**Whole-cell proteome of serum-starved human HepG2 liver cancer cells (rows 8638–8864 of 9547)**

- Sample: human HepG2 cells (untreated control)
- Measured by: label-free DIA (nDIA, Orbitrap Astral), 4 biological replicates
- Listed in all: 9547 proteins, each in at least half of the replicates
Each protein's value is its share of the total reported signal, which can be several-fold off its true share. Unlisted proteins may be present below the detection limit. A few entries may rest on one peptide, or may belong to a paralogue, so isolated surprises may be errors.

| rank | gene name | accession | name | amount (ppm) | found in |
| --- | --- | --- | --- | --- | --- |
| 8638 | KDM4C | Q9H3R0 | Lysine-specific demethylase 4C | 2.4 | 4/4 |
| 8639 | SMURF2 | Q9HAU4 | E3 ubiquitin-protein ligase SMURF2 | 2.4 | 4/4 |
| 8640 | FOXO3 | O43524 | Forkhead box protein O3 | 2.4 | 4/4 |
| 8641 | SCMH1 | Q96GD3 | Polycomb protein SCMH1 | 2.4 | 4/4 |
| 8642 | KIAA0232 | Q92628 | Uncharacterized protein KIAA0232 | 2.3 | 4/4 |
| 8643 | CBX6 | O95503 | Chromobox protein homolog 6 | 2.3 | 4/4 |
| 8644 | HPS4 | Q9NQG7 | BLOC-3 complex member HPS4 | 2.3 | 4/4 |
| 8645 | DEPDC1B | Q8WUY9 | DEP domain-containing protein 1B | 2.3 | 4/4 |
| 8646 | SLC22A5 | O76082 | Organic cation/carnitine transporter 2 | 2.3 | 4/4 |
| 8647 | ZNF280D | Q6N043 | Zinc finger protein 280D | 2.3 | 4/4 |
| 8648 | SEC16B | Q96JE7 | Protein transport protein Sec16B | 2.3 | 4/4 |
| 8649 | TLL2 | Q9Y6L7 | Tolloid-like protein 2 | 2.3 | 4/4 |
| 8650 | THUMPD2 | Q9BTF0 | U6 snRNA (guanine-N(2))-methyltransferase THUMPD2 | 2.3 | 4/4 |
| 8651 | TMCO3 | Q6UWJ1 | Transmembrane and coiled-coil domain-containing protein 3 | 2.3 | 4/4 |
| 8652 | HTD2 | P86397 | Hydroxyacyl-thioester dehydratase type 2, mitochondrial | 2.3 | 4/4 |
| 8653 | HAL | P42357 | Histidine ammonia-lyase | 2.3 | 4/4 |
| 8654 | SRSF12 | Q8WXF0 | Serine/arginine-rich splicing factor 12 | 2.3 | 4/4 |
| 8655 | ZBTB14 | O43829 | Zinc finger and BTB domain-containing protein 14 | 2.3 | 4/4 |
| 8656 | R3HDM4 | Q96D70 | R3H domain-containing protein 4 | 2.3 | 4/4 |
| 8657 | UBE3D | Q7Z6J8 | E3 ubiquitin-protein ligase E3D | 2.3 | 4/4 |
| 8658 | CFAP46 | Q8IYW2 | Cilia- and flagella-associated protein 46 | 2.3 | 3/4 |
| 8659 | NPNT | Q6UXI9 | Nephronectin | 2.3 | 4/4 |
| 8660 | GTF2H2C | Q6P1K8 | General transcription factor IIH subunit 2-like protein | 2.3 | 4/4 |
| 8661 | CFAP418 | Q96NL8 | Cilia- and flagella-associated protein 418 | 2.3 | 4/4 |
| 8662 | FAM219B | Q5XKK7 | Protein FAM219B | 2.3 | 4/4 |
| 8663 | SOX5 | P35711 | Transcription factor SOX-5 | 2.3 | 4/4 |
| 8664 | GPATCH3 | Q96I76 | G patch domain-containing protein 3 | 2.3 | 4/4 |
| 8665 | RNFT1 | Q5M7Z0 | E3 ubiquitin-protein ligase RNFT1 | 2.3 | 4/4 |
| 8666 | ABHD2 | P08910 | Monoacylglycerol lipase ABHD2 | 2.3 | 4/4 |
| 8667 | MYRF | Q9Y2G1 | Myelin regulatory factor | 2.3 | 4/4 |
| 8668 | SOX12 | O15370 | Transcription factor SOX-12 | 2.3 | 4/4 |
| 8669 | SOX13 | Q9UN79 | Transcription factor SOX-13 | 2.3 | 4/4 |
| 8670 | PLAAT3 | P53816 | Phospholipase A and acyltransferase 3 | 2.3 | 4/4 |
| 8671 | GXYLT2 | A0PJZ3 | Glucoside xylosyltransferase 2 | 2.3 | 4/4 |
| 8672 | TTC3 | P53804 | E3 ubiquitin-protein ligase TTC3 | 2.3 | 4/4 |
| 8673 | HEMK1 | Q9Y5R4 | MTRF1L release factor glutamine methyltransferase | 2.3 | 4/4 |
| 8674 | SULT1E1 | P49888 | Sulfotransferase 1E1 | 2.3 | 4/4 |
| 8675 | PEX12 | O00623 | Peroxisome assembly protein 12 | 2.3 | 4/4 |
| 8676 | LMBRD2 | Q68DH5 | G-protein coupled receptor-associated protein LMBRD2 | 2.3 | 4/4 |
| 8677 | ARSG | Q96EG1 | Arylsulfatase G | 2.3 | 4/4 |
| 8678 | LCORL | Q8N3X6 | Ligand-dependent nuclear receptor corepressor-like protein | 2.3 | 4/4 |
| 8679 | IRX2 | Q9BZI1 | Iroquois-class homeodomain protein IRX-2 | 2.3 | 4/4 |
| 8680 | MAGEF1 | Q9HAY2 | Melanoma-associated antigen F1 | 2.3 | 4/4 |
| 8681 | ETAA1 | Q9NY74 | Ewing's tumor-associated antigen 1 | 2.3 | 3/4 |
| 8682 | OIP5 | O43482 | Protein Mis18-beta | 2.3 | 4/4 |
| 8683 | NUDT7 | P0C024 | Peroxisomal coenzyme A diphosphatase NUDT7 | 2.3 | 4/4 |
| 8684 | MYOF | Q9NZM1 | Myoferlin | 2.3 | 2/4 |
| 8685 | PEX2 | P28328 | Peroxisome biogenesis factor 2 | 2.3 | 4/4 |
| 8686 | ANKRD39 | Q53RE8 | Ankyrin repeat domain-containing protein 39 | 2.3 | 4/4 |
| 8687 | ASB8 | Q9H765 | Ankyrin repeat and SOCS box protein 8 | 2.3 | 4/4 |
| 8688 | MRNIP | Q6NTE8 | MRN complex-interacting protein | 2.2 | 4/4 |
| 8689 | TSPYL4 | Q9UJ04 | Testis-specific Y-encoded-like protein 4 | 2.2 | 4/4 |
| 8690 | MREG | Q8N565 | Melanoregulin | 2.2 | 4/4 |
| 8691 | GAS2L1 | Q99501 | GAS2-like protein 1 | 2.2 | 4/4 |
| 8692 | ATP2B2 | Q01814 | Plasma membrane calcium-transporting ATPase 2 | 2.2 | 4/4 |
| 8693 | GAB2 | Q9UQC2 | GRB2-associated-binding protein 2 | 2.2 | 4/4 |
| 8694 | CCDC61 | Q9Y6R9 | Centrosomal protein CCDC61 | 2.2 | 4/4 |
| 8695 | RAD51D | O75771 | DNA repair protein RAD51 homolog 4 | 2.2 | 4/4 |
| 8696 | C18orf32 | Q8TCD1 | UPF0729 protein C18orf32 | 2.2 | 4/4 |
| 8697 | TMEM131L | A2VDJ0 | Transmembrane protein 131-like | 2.2 | 4/4 |
| 8698 | SUV39H1 | O43463 | Histone-lysine N-methyltransferase SUV39H1 | 2.2 | 4/4 |
| 8699 | CYP3A4 | P08684 | Cytochrome P450 3A4 | 2.2 | 4/4 |
| 8700 | SP4 | Q02446 | Transcription factor Sp4 | 2.2 | 4/4 |
| 8701 | TNFAIP8L3 | Q5GJ75 | Tumor necrosis factor alpha-induced protein 8-like protein 3 | 2.2 | 4/4 |
| 8702 | PROSER1 | Q86XN7 | Proline and serine-rich protein 1 | 2.2 | 4/4 |
| 8703 | CISD3 | P0C7P0 | CDGSH iron-sulfur domain-containing protein 3, mitochondrial | 2.2 | 4/4 |
| 8704 | ELOF1 | P60002 | Transcription elongation factor 1 homolog | 2.2 | 4/4 |
| 8705 | ZNF268 | Q14587 | Zinc finger protein 268 | 2.2 | 4/4 |
| 8706 | SELENOH | Q8IZQ5 | Selenoprotein H | 2.2 | 4/4 |
| 8707 | NPHP3 | Q7Z494 | Nephrocystin-3 | 2.2 | 4/4 |
| 8708 | PGAP2 | Q9UHJ9 | Acyltransferase PGAP2 | 2.2 | 4/4 |
| 8709 | SOX4 | Q06945 | Transcription factor SOX-4 | 2.2 | 4/4 |
| 8710 | PTPN18 | Q99952 | Tyrosine-protein phosphatase non-receptor type 18 | 2.2 | 4/4 |
| 8711 | METTL18 | O95568 | Histidine protein methyltransferase 1 homolog | 2.2 | 4/4 |
| 8712 | RAD51 | Q06609 | DNA repair protein RAD51 homolog 1 | 2.2 | 4/4 |
| 8713 | KCTD7 | Q96MP8 | BTB/POZ domain-containing protein KCTD7 | 2.2 | 4/4 |
| 8714 | NEIL1 | Q96FI4 | Endonuclease 8-like 1 | 2.2 | 4/4 |
| 8715 | MARVELD3 | Q96A59 | MARVEL domain-containing protein 3 | 2.2 | 4/4 |
| 8716 | TROAP | Q12815 | Tastin | 2.2 | 4/4 |
| 8717 | TEPSIN | Q96N21 | AP-4 complex accessory subunit Tepsin | 2.2 | 4/4 |
| 8718 | ABHD3 | Q8WU67 | Phospholipase ABHD3 | 2.2 | 4/4 |
| 8719 | IQCC | Q4KMZ1 | IQ domain-containing protein C | 2.2 | 4/4 |
| 8720 | RWDD3 | Q9Y3V2 | RWD domain-containing protein 3 | 2.2 | 4/4 |
| 8721 | BTN3A2 | P78410 | Butyrophilin subfamily 3 member A2 | 2.2 | 4/4 |
| 8722 | RASSF3 | Q86WH2 | Ras association domain-containing protein 3 | 2.2 | 4/4 |
| 8723 | SIMC1 | Q8NDZ2 | SUMO-interacting motif-containing protein 1 | 2.2 | 4/4 |
| 8724 | RAB11FIP3 | O75154 | Rab11 family-interacting protein 3 | 2.2 | 4/4 |
| 8725 | CDC7 | O00311 | Cell division cycle 7-related protein kinase | 2.2 | 4/4 |
| 8726 | TBL1Y | Q9BQ87 | F-box-like/WD repeat-containing protein TBL1Y | 2.2 | 4/4 |
| 8727 | NAT8L | Q8N9F0 | N-acetylaspartate synthetase | 2.2 | 4/4 |
| 8728 | CEP95 | Q96GE4 | Centrosomal protein of 95 kDa | 2.2 | 4/4 |
| 8729 | SLC38A4 | Q969I6 | Sodium-coupled neutral amino acid transporter 4 | 2.1 | 4/4 |
| 8730 | ELOVL7 | A1L3X0 | Very long chain fatty acid elongase 7 | 2.1 | 4/4 |
| 8731 | CHIC2 | Q9UKJ5 | Cysteine-rich hydrophobic domain-containing protein 2 | 2.1 | 4/4 |
| 8732 | LRRC8B | Q6P9F7 | Volume-regulated anion channel subunit LRRC8B | 2.1 | 4/4 |
| 8733 | CRLS1 | Q9UJA2 | Cardiolipin synthase (CMP-forming) | 2.1 | 4/4 |
| 8734 | TMCO6 | Q96DC7 | Transmembrane and coiled-coil domain-containing protein 6 | 2.1 | 4/4 |
| 8735 | NCOA1 | Q15788 | Nuclear receptor coactivator 1 | 2.1 | 4/4 |
| 8736 | FAM117A | Q9C073 | Protein FAM117A | 2.1 | 4/4 |
| 8737 | ANKRD49 | Q8WVL7 | Ankyrin repeat domain-containing protein 49 | 2.1 | 4/4 |
| 8738 | TRIM41 | Q8WV44 | E3 ubiquitin-protein ligase TRIM41 | 2.1 | 4/4 |
| 8739 | PLXNA3 | P51805 | Plexin-A3 | 2.1 | 4/4 |
| 8740 | SNUPN | O95149 | Snurportin-1 | 2.1 | 4/4 |
| 8741 | SLF2 | Q8IX21 | SMC5-SMC6 complex localization factor protein 2 | 2.1 | 4/4 |
| 8742 | ZNF696 | Q9H7X3 | Zinc finger protein 696 | 2.1 | 4/4 |
| 8743 | GALNT11 | Q8NCW6 | Polypeptide N-acetylgalactosaminyltransferase 11 | 2.1 | 4/4 |
| 8744 | ZNF69 | Q9UC07 | Zinc finger protein 69 | 2.1 | 4/4 |
| 8745 | GSTM4 | Q03013 | Glutathione S-transferase Mu 4 | 2.1 | 4/4 |
| 8746 | MAML2 | Q8IZL2 | Mastermind-like protein 2 | 2.1 | 4/4 |
| 8747 | CINP | Q9BW66 | Cyclin-dependent kinase 2-interacting protein | 2.1 | 4/4 |
| 8748 | EXTL3 | O43909 | Exostosin-like 3 | 2.1 | 4/4 |
| 8749 | HAUS7 | Q99871 | HAUS augmin-like complex subunit 7 | 2.1 | 4/4 |
| 8750 | PSRC1 | Q6PGN9 | Proline/serine-rich coiled-coil protein 1 | 2.1 | 4/4 |
| 8751 | PIK3CD | O00329 | Phosphatidylinositol 4,5-bisphosphate 3-kinase catalytic subunit delta isoform | 2.1 | 4/4 |
| 8752 | ZNF652 | Q9Y2D9 | Zinc finger protein 652 | 2.1 | 4/4 |
| 8753 | CTDSP2 | O14595 | Carboxy-terminal domain RNA polymerase II polypeptide A small phosphatase 2 | 2.1 | 4/4 |
| 8754 | CRYBG2 | Q8N1P7 | Beta/gamma crystallin domain-containing protein 2 | 2.1 | 4/4 |
| 8755 | ZXDC | Q2QGD7 | Zinc finger protein ZXDC | 2.1 | 4/4 |
| 8756 | C5orf63 | A6NC05 | Glutaredoxin-like protein C5orf63 | 2.1 | 4/4 |
| 8757 | SLC16A10 | Q8TF71 | Monocarboxylate transporter 10 | 2.1 | 4/4 |
| 8758 | CMC4 | P56277 | Cx9C motif-containing protein 4 | 2.1 | 4/4 |
| 8759 | ZNF777 | Q9ULD5 | Zinc finger protein 777 | 2.1 | 4/4 |
| 8760 | IFFO2 | Q5TF58 | Intermediate filament family orphan 2 | 2.1 | 4/4 |
| 8761 | KLHL8 | Q9P2G9 | Kelch-like protein 8 | 2.1 | 3/4 |
| 8762 | MICB | Q29980 | MHC class I polypeptide-related sequence B | 2.1 | 4/4 |
| 8763 | IFT88 | Q13099 | Intraflagellar transport protein 88 homolog | 2.1 | 4/4 |
| 8764 | PPM1L | Q5SGD2 | Protein phosphatase 1L | 2.1 | 4/4 |
| 8765 | BCL3 | P20749 | B-cell lymphoma 3 protein | 2.1 | 4/4 |
| 8766 | FAAH2 | Q6GMR7 | Fatty-acid amide hydrolase 2 | 2.1 | 4/4 |
| 8767 | DPH7 | Q9BTV6 | Diphthine methyltransferase | 2.1 | 4/4 |
| 8768 | TTYH1 | Q9H313 | Protein tweety homolog 1 | 2.1 | 4/4 |
| 8769 | TSPO | P30536 | Translocator protein | 2.1 | 3/4 |
| 8770 | LRIG2 | O94898 | Leucine-rich repeats and immunoglobulin-like domains protein 2 | 2.1 | 4/4 |
| 8771 | ATAD5 | Q96QE3 | ATPase family AAA domain-containing protein 5 | 2.1 | 4/4 |
| 8772 | SMOX | Q9NWM0 | Spermine oxidase | 2.1 | 4/4 |
| 8773 | ZSCAN21 | Q9Y5A6 | Zinc finger and SCAN domain-containing protein 21 | 2.1 | 4/4 |
| 8774 | DMGDH | Q9UI17 | Dimethylglycine dehydrogenase, mitochondrial | 2.1 | 4/4 |
| 8775 | UNC50 | Q53HI1 | Protein unc-50 homolog | 2.1 | 4/4 |
| 8776 | PWWP3A | Q2TAK8 | PWWP domain-containing DNA repair factor 3A | 2.1 | 4/4 |
| 8777 | APEX2 | Q9UBZ4 | DNA-(apurinic or apyrimidinic site) endonuclease 2 | 2.1 | 4/4 |
| 8778 | HBP1 | O60381 | HMG box-containing protein 1 | 2.1 | 4/4 |
| 8779 | RWDD2A | Q9UIY3 | RWD domain-containing protein 2A | 2.1 | 4/4 |
| 8780 | JRK | O75564 | Jerky protein homolog | 2.1 | 4/4 |
| 8781 | MLLT10 | P55197 | Protein AF-10 | 2.1 | 4/4 |
| 8782 | RAB11A | P62491 | Ras-related protein Rab-11A | 2.1 | 4/4 |
| 8783 | ATG14 | Q6ZNE5 | Beclin 1-associated autophagy-related key regulator | 2.1 | 4/4 |
| 8784 | DOCK2 | Q92608 | Dedicator of cytokinesis protein 2 | 2.1 | 3/4 |
| 8785 | TTC41P | Q6P2S7 | Putative tetratricopeptide repeat protein 41 | 2 | 4/4 |
| 8786 | ABLIM2 | Q6H8Q1 | Actin-binding LIM protein 2 | 2 | 2/4 |
| 8787 | ZMAT3 | Q9HA38 | Zinc finger matrin-type protein 3 | 2 | 4/4 |
| 8788 | AP5B1 | Q2VPB7 | AP-5 complex subunit beta-1 | 2 | 4/4 |
| 8789 | SPATA13 | Q96N96 | Spermatogenesis-associated protein 13 | 2 | 4/4 |
| 8790 | SLC25A38 | Q96DW6 | Mitochondrial glycine transporter | 2 | 4/4 |
| 8791 | MIOX | Q9UGB7 | Inositol oxygenase | 2 | 4/4 |
| 8792 | ZDHHC21 | Q8IVQ6 | Palmitoyltransferase ZDHHC21 | 2 | 4/4 |
| 8793 | MIEF2 | Q96C03 | Mitochondrial dynamics protein MID49 | 2 | 3/4 |
| 8794 | DONSON | Q9NYP3 | Protein downstream neighbor of Son | 2 | 4/4 |
| 8795 | FSBP | O95073 | Fibrinogen silencer-binding protein | 2 | 4/4 |
| 8796 | TIGD1 | Q96MW7 | Tigger transposable element-derived protein 1 | 2 | 4/4 |
| 8797 | POMT2 | Q9UKY4 | Protein O-mannosyl-transferase 2 | 2 | 4/4 |
| 8798 | CERK | Q8TCT0 | Ceramide kinase | 2 | 4/4 |
| 8799 | FAM76A | Q8TAV0 | Protein FAM76A | 2 | 4/4 |
| 8800 | SPIRE2 | Q8WWL2 | Protein spire homolog 2 | 2 | 4/4 |
| 8801 | GMCL1 | Q96IK5 | Germ cell-less protein-like 1 | 2 | 4/4 |
| 8802 | CCDC120 | Q96HB5 | Coiled-coil domain-containing protein 120 | 2 | 4/4 |
| 8803 | TMTC1 | Q8IUR5 | Protein O-mannosyl-transferase TMTC1 | 2 | 4/4 |
| 8804 | MKRN3 | Q13064 | E3 ubiquitin-protein ligase makorin-3 | 2 | 4/4 |
| 8805 | MKRN1 | Q9UHC7 | E3 ubiquitin-protein ligase makorin-1 | 2 | 4/4 |
| 8806 | ATP23 | Q9Y6H3 | Mitochondrial inner membrane protease ATP23 homolog | 2 | 4/4 |
| 8807 | IPP | Q9Y573 | Actin-binding protein IPP | 2 | 4/4 |
| 8808 | TMEM104 | Q8NE00 | Transmembrane protein 104 | 2 | 4/4 |
| 8809 | FOXO1 | Q12778 | Forkhead box protein O1 | 2 | 4/4 |
| 8810 | BBS1 | Q8NFJ9 | BBSome complex member BBS1 | 2 | 4/4 |
| 8811 | NYAP2 | Q9P242 | Neuronal tyrosine-phosphorylated phosphoinositide-3-kinase adapter 2 | 2 | 4/4 |
| 8812 | ZNF33B | Q06732 | Zinc finger protein 33B | 2 | 4/4 |
| 8813 | JARID2 | Q92833 | Protein Jumonji | 2 | 4/4 |
| 8814 | STS | P08842 | Steryl-sulfatase | 2 | 3/4 |
| 8815 | ENTPD4 | Q9Y227 | Ectonucleoside triphosphate diphosphohydrolase 4 | 2 | 4/4 |
| 8816 | SAV1 | Q9H4B6 | Protein salvador homolog 1 | 2 | 4/4 |
| 8817 | STEAP2 | Q8NFT2 | Metalloreductase STEAP2 | 2 | 4/4 |
| 8818 | BCLAF3 | A2AJT9 | BCLAF1 and THRAP3 family member 3 | 2 | 4/4 |
| 8819 | MARK4 | Q96L34 | MAP/microtubule affinity-regulating kinase 4 | 2 | 4/4 |
| 8820 | SLC35F5 | Q8WV83 | Solute carrier family 35 member F5 | 2 | 4/4 |
| 8821 | PER2 | O15055 | Period circadian protein homolog 2 | 2 | 3/4 |
| 8822 | ZBTB34 | Q8NCN2 | Zinc finger and BTB domain-containing protein 34 | 2 | 4/4 |
| 8823 | DEPP1 | Q9NTK1 | Protein DEPP1 | 2 | 4/4 |
| 8824 | NCKAP1L | P55160 | Nck-associated protein 1-like | 2 | 4/4 |
| 8825 | PTGDR2 | Q9Y5Y4 | Prostaglandin D2 receptor 2 | 2 | 4/4 |
| 8826 | LTBR | P36941 | Tumor necrosis factor receptor superfamily member 3 | 2 | 4/4 |
| 8827 | CEP112 | Q8N8E3 | Centrosomal protein of 112 kDa | 2 | 4/4 |
| 8828 | ARHGEF3 | Q9NR81 | Rho guanine nucleotide exchange factor 3 | 2 | 4/4 |
| 8829 | ESPL1 | Q14674 | Separin | 2 | 4/4 |
| 8830 | SS18L2 | Q9UHA2 | SS18-like protein 2 | 2 | 4/4 |
| 8831 | N4BP2L2 | Q92802 | NEDD4-binding protein 2-like 2 | 2 | 4/4 |
| 8832 | IFT46 | Q9NQC8 | Intraflagellar transport protein 46 homolog | 2 | 4/4 |
| 8833 | ZFAND3 | Q9H8U3 | AN1-type zinc finger protein 3 | 1.9 | 4/4 |
| 8834 | CEP57 | Q86XR8 | Centrosomal protein of 57 kDa | 1.9 | 4/4 |
| 8835 | HAGHL | Q6PII5 | Hydroxyacylglutathione hydrolase-like protein | 1.9 | 4/4 |
| 8836 | SLC35E2B | P0CK96 | Solute carrier family 35 member E2B | 1.9 | 4/4 |
| 8837 | GPRIN1 | Q7Z2K8 | G protein-regulated inducer of neurite outgrowth 1 | 1.9 | 3/4 |
| 8838 | COQ4 | Q9Y3A0 | Ubiquinone biosynthesis protein COQ4 homolog, mitochondrial | 1.9 | 3/4 |
| 8839 | SYNGR3 | O43761 | Synaptogyrin-3 | 1.9 | 4/4 |
| 8840 | MBD6 | Q96DN6 | Methyl-CpG-binding domain protein 6 | 1.9 | 4/4 |
| 8841 | LARP6 | Q9BRS8 | La-related protein 6 | 1.9 | 4/4 |
| 8842 | SP5 | Q6BEB4 | Transcription factor Sp5 | 1.9 | 4/4 |
| 8843 | RDH12 | Q96NR8 | Retinol dehydrogenase 12 | 1.9 | 4/4 |
| 8844 | USP9Y | O00507 | Ubiquitin carboxyl-terminal hydrolase 9Y | 1.9 | 4/4 |
| 8845 | SLC44A3 | Q8N4M1 | Choline transporter-like protein 3 | 1.9 | 4/4 |
| 8846 | MAML1 | Q92585 | Mastermind-like protein 1 | 1.9 | 4/4 |
| 8847 | ADIPOR2 | Q86V24 | Adiponectin receptor protein 2 | 1.9 | 4/4 |
| 8848 | ZNF335 | Q9H4Z2 | Zinc finger protein 335 | 1.9 | 4/4 |
| 8849 | RNPEPL1 | Q9HAU8 | Aminopeptidase RNPEPL1 | 1.9 | 4/4 |
| 8850 | RC3H2 | Q9HBD1 | Roquin-2 | 1.9 | 4/4 |
| 8851 | DYNC2LI1 | Q8TCX1 | Cytoplasmic dynein 2 light intermediate chain 1 | 1.9 | 4/4 |
| 8852 | PAQR3 | Q6TCH7 | Progestin and adipoQ receptor family member 3 | 1.9 | 4/4 |
| 8853 | RHBDL2 | Q9NX52 | Rhomboid-related protein 2 | 1.9 | 4/4 |
| 8854 | ELOVL6 | Q9H5J4 | Very long chain fatty acid elongase 6 | 1.9 | 4/4 |
| 8855 | GUCD1 | Q96NT3 | Protein GUCD1 | 1.9 | 4/4 |
| 8856 | C17orf100 | A8MU93 | Uncharacterized protein C17orf100 | 1.9 | 4/4 |
| 8857 | NEBL | O76041 | Nebulette | 1.9 | 4/4 |
| 8858 | SPATA2 | Q9UM82 | Spermatogenesis-associated protein 2 | 1.9 | 4/4 |
| 8859 | DLX6 | P56179 | Homeobox protein DLX-6 | 1.9 | 4/4 |
| 8860 | KIZ | Q2M2Z5 | Centrosomal protein kizuna | 1.9 | 4/4 |
| 8861 | MAEL | Q96JY0 | Protein maelstrom homolog | 1.9 | 4/4 |
| 8862 | IL10RB | Q08334 | Interleukin-10 receptor subunit beta | 1.9 | 4/4 |
| 8863 | RBP2 | P50120 | Retinol-binding protein 2 | 1.9 | 4/4 |
| 8864 | SLC4A11 | Q8NBS3 | Solute carrier family 4 member 11 | 1.9 | 4/4 |